Title: ADP-ribosylation factor-like protein 4D (ARL4D), Homo sapiens [P49703]

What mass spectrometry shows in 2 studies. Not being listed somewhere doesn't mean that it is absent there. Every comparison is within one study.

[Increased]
8 uM Bortezomib (4 h) vs untreated, proliferative cells [human IMR90 lung fibroblasts]: quantified only in Prolif. + Bortezomib (n=4)
8 uM Bortezomib (4 h) vs untreated, senescent cells [human IMR90 lung fibroblasts]: quantified only in Senescent + Bortezomib (n=4)
day 4 of differentiation vs day 0 iPSCs [human Ff-I01 iPSCs differentiated into hepatocyte-like cells in 2D culture]: 25-fold (n=2)
day 7 of differentiation vs day 0 iPSCs [human Ff-I01 iPSCs differentiated into hepatocyte-like cells in 2D culture]: 4-fold (n=3)
day 9 of differentiation vs day 0 iPSCs [human Ff-I01 iPSCs differentiated into hepatocyte-like cells in 2D culture]: 3.6-fold (n=3)
day 11 of differentiation vs day 0 iPSCs [human Ff-I01 iPSCs differentiated into hepatocyte-like cells in 2D culture]: 2.6-fold (n=3); this study has 3 more such comparisons